PSIP1 (Lens epithelium-derived growth factor) in Gallus gallus [Q5XXA9]

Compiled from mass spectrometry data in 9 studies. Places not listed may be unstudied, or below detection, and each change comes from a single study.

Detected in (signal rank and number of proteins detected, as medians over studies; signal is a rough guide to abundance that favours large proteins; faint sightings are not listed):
bursa of Fabricius (Gallus gallus with Reticuloendotheliosis virus) | #210 of 5600 (1 study)
DT40 cells | #1100 of 5100 (2 studies, 830 to 1300)
chondrogenic micromass culture | #1300 of 5900 (1 study)
midbrain | #1400 of 5800 (1 study)
brain | #2200 of 6300 (1 study)
liver | #3700 of 5300 (1 study)

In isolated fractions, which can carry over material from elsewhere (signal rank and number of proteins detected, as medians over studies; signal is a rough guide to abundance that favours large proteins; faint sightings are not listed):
DT40 cells, chromatin | #290 of 4200 (1 study)

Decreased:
day 15 vs day 1 of chondrogenic culture, in chondrogenic micromass cultures from chicken embryonic limb bud chondroprogenitor cells: 3.4-fold (n=3)
day 6 vs day 1 of chondrogenic culture, in chondrogenic micromass cultures from chicken embryonic limb bud chondroprogenitor cells: 2.5-fold (n=3)

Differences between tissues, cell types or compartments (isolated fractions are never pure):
migrasomes (collagen) vs cell body, in Gallus gallus embryo cells: 2.1-fold lower (n=3)
migrasomes (trypsin) vs cell body, in Gallus gallus embryo cells: 2.3-fold lower (n=2)

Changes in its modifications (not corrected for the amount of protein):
S320+S322 phosphorylation (F1NXS9): 4 h incubation at 37.8 °C vs diapause, in chicken embryos (blastoderm): 1.4-fold higher (n=3)